== Interactors of BRCA1 S1655F versus wild-type BRCA1 in etoposide-treated human MDA-MB-231 cells ==

FLAG-tagged wild-type BRCA1 or the S1655F variant was isolated with anti-FLAG beads from MDA-MB-231 breast cancer cells treated with etoposide, which traps topoisomerase II on DNA and produces double-strand breaks. S1655F sits in the first BRCT repeat and disrupts binding of phosphorylated partners.

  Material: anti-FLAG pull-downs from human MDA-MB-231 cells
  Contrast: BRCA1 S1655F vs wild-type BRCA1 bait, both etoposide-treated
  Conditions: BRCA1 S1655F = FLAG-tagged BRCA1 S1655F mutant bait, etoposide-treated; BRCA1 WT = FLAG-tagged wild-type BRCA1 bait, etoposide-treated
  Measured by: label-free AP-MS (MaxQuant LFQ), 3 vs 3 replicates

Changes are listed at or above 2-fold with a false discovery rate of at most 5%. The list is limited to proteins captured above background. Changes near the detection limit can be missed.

Of 1068 proteins tested, none was higher and 7 lower in “BRCA1 S1655F” than in “BRCA1 WT”.

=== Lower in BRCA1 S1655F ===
  XRN2, 5'-3' exoribonuclease 2; 23-fold
  RPA1, Replication protein A 70 kDa DNA-binding subunit; 13-fold
  BARD1, BRCA1-associated RING domain protein 1; 11-fold

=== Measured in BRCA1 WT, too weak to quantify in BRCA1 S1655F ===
  BABAM2, BRISC and BRCA1-A complex member 2; 3/3 replicates
  UIMC1, BRCA1-A complex subunit RAP80; 3/3 replicates
  BRCC3, Lys-63-specific deubiquitinase BRCC36; 3/3 replicates
  ABRAXAS1, BRCA1-A complex subunit Abraxas 1; 3/3 replicates

BRCA1-A complex subunits were not detected with the S1655F bait. BARD1, RPA1 and XRN2 were each more than 10-fold lower.